# RRP14 Ribosomal RNA-processing protein 14, Saccharomyces cerevisiae [P36080]

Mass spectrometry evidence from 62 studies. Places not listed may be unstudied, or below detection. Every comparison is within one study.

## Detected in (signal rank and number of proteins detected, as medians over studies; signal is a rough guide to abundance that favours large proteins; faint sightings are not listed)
cultured cells | #1400 of 3600 (49 studies, middle half 1000 to 1700)

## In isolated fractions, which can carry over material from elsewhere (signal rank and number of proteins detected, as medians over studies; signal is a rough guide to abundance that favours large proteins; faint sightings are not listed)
cultured cells, carbonate-washed membranes | #280 of 2900 (1 study)
cultured cells, crude membranes | #340 of 3500 (1 study)
cultured cells, ER membranes, Rtn1 immunoisolation | #440 of 1600 (1 study)
cultured cells, 78,000 g pellet | #610 of 2800 (1 study)
cultured cells, nucleus | #760 of 3400 (1 study)
cultured cells, chromatin | #930 of 4300 (2 studies, 720 to 1100)

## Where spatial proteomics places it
nucleus | yeast cells

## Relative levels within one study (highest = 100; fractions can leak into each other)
fractions of cultured cells: ER membranes, Rtn1 immunoisolation 100, carbonate-washed membranes 94, crude membranes 74, whole 35
fractions of cultured cells: 100 kDa filter retentate 100, 30 kDa filter retentate 69, 50 kDa filter retentate 50
fractions of cultured cells: 78,000 g pellet 100, 24,000 g pellet 51, 1,000 g pellet 38, 12,000 g pellet 32, down to 3,000 g pellet 21

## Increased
2 h recovery vs YPE growth, wild type — Saccharomyces cerevisiae cells — 1.9× (n=3)

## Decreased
tunicamycin (4 h) vs untreated — wild-type Saccharomyces cerevisiae cells grown in SCD medium — 2.7× (n=4)
nitrogen limitation (C/N 50) vs carbon limitation — Saccharomyces cerevisiae chemostat cultures at dilution rate 0.2 per hour — 1.4× (n=2)
Zeocin vs untreated, in nhp6a nhp6b double deletion cells — whole-cell extract of alpha-factor G1-arrested Saccharomyces cerevisiae cells — 1.4× (n=3)
42 °C for 60 min vs 25 °C, Hsf1-depleted Msn2/4-deleted cells — Saccharomyces cerevisiae cells — 3.7× (n=3)
37 °C for 60 min vs 25 °C, Hsf1-depleted Msn2/4-deleted cells — Saccharomyces cerevisiae cells — 2.1× (n=3)
42 °C for 30 min vs 25 °C, Hsf1-depleted Msn2/4-deleted cells — Saccharomyces cerevisiae anchor-away strain cells — 1.9× (n=3)
8 mM DTT (2 h) vs untreated — whole-cell homogenate of Saccharomyces cerevisiae (strain SSY122) cells grown in SCD medium — 1.6× (n=3)
2 ug/ml tunicamycin (3 h) vs untreated — whole-cell homogenate of Saccharomyces cerevisiae (strain SSY122) cells grown in SCD medium — 1.5× (n=3)
ethanol vs glucose as carbon source, wild type — Saccharomyces cerevisiae cells — 2.2× (n=4)

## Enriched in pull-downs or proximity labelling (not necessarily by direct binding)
Prp43-TAP pull-down vs untagged control pull-down — TAP pull-downs from Saccharomyces cerevisiae BY4741 cells grown in YPD — 3.2× (n=4)
FLAG-tagged Jlp2 pull-down vs HA-tagged Jlp2 control — anti-FLAG pull-downs from Saccharomyces cerevisiae cells — 6.8× (n=4)
TurboID-V5-Rts3 vs TurboID-V5-Envy — streptavidin pull-downs from biotin-labelled Saccharomyces cerevisiae cells treated with rapamycin (200 ng/ml, 30 min) — 3.5× (n=3)
TurboID-V5-Rts3 vs NLS-TurboID-V5-Envy — streptavidin pull-downs from biotin-labelled Saccharomyces cerevisiae cells treated with rapamycin (200 ng/ml, 30 min) — 2.6× (n=3)

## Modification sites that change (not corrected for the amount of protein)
S107 phosphorylation (P36080): nitrogen starvation vs exponential growth, wild type — Saccharomyces cerevisiae wild-type cells grown in synthetic dextrose complete medium — 1.9× lower (n=6)
S13 phosphorylation (P36080): starvation vs exponential growth — Saccharomyces cerevisiae BY4741 cells — 2.9× higher (n=2)
S230 phosphorylation (P36080): starvation vs exponential growth — Saccharomyces cerevisiae BY4741 cells — 3.5× lower (n=2)
S232 phosphorylation (P36080): starvation vs exponential growth — Saccharomyces cerevisiae BY4741 cells — 2.2× lower (n=2)
S239 phosphorylation (P36080): starvation vs exponential growth — Saccharomyces cerevisiae BY4741 cells — 3.7× lower (n=2)